# Gallus gallus FTH – Ferritin heavy chain

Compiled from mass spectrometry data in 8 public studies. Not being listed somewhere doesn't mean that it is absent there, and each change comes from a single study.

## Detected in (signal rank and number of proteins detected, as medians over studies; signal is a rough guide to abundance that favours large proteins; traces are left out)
- breast muscle  #290 of 1300 (1 study)
- blood plasma  #260 of 660 (1 study)
- DF-1 cells (Gallus gallus with Infectious bursal disease virus)  #710 of 2900 (1 study)
- DF-1 cells  #880 of 2800 (1 study)
- liver  #1600 of 5300 (1 study)
- DT40 cells  #2200 of 5100 (2 studies, 1700 to 2600)
- bursa of Fabricius (Gallus gallus with Reticuloendotheliosis virus)  #2500 of 5600 (1 study)

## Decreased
- resilient vs susceptible birds, 48 h after H7N1 HPAIV infection, in blood plasma of Ross 308 broiler chickens: 3.3-fold (n=2)

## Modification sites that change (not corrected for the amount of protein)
- S180 phosphorylation (P08267): 4 h incubation at 37.8 °C vs diapause, in chicken embryos (blastoderm): 1.5-fold lower (n=3)